# PKN1 – Serine/threonine-protein kinase N1, Bos taurus [A1A4I4]

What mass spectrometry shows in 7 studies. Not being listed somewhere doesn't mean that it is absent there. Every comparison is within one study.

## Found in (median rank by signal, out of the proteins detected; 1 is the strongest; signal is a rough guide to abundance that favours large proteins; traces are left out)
milk somatic cells  rank 1000 of 1500 (1 study)
kidney  rank 2300 of 5200 (1 study)
testis  rank 2400 of 4400 (1 study)
submandibular gland  rank 2000 of 3100 (1 study)
myoblasts  rank 3300 of 4800 (1 study)

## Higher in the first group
heat inactivation after EV depletion vs heat inactivation before EV depletion [small extracellular vesicles isolated by ultracentrifugation from foetal bovine serum]: 2× (n=3)

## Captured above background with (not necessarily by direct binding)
anti-alpha4s pull-down vs OX8 control antibody pull-down [immunoprecipitates from bovine testis]: 8.4× (n=4)